== Schizosaccharomyces pombe SPBC4.06 (Probable acid phosphatase SPBC4.06) ==

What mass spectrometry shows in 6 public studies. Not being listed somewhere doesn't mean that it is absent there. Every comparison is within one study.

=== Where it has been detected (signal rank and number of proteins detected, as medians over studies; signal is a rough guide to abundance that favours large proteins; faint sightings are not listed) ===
cultured cells: #490 of 1800 (4 studies, 370 to 560)

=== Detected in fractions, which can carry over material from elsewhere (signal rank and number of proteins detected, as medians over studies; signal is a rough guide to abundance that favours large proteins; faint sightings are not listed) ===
cultured cells, culture medium: #290 of 2800 (1 study)

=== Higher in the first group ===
Schizosaccharomyces pombe whole-cell lysates; phosphate-free medium for 8 h vs before starvation: 1.6×
Schizosaccharomyces pombe whole-cell lysates; phosphate-free medium for 12 h vs before starvation: 1.6×
Schizosaccharomyces pombe whole-cell lysates; phosphate-free medium for 24 h vs before starvation: 1.9×
culture medium of Schizosaccharomyces pombe cells grown in defined synthetic medium for 12 h; phosphate starvation for 12 h vs phosphate-replete medium: 3.4× (n=3)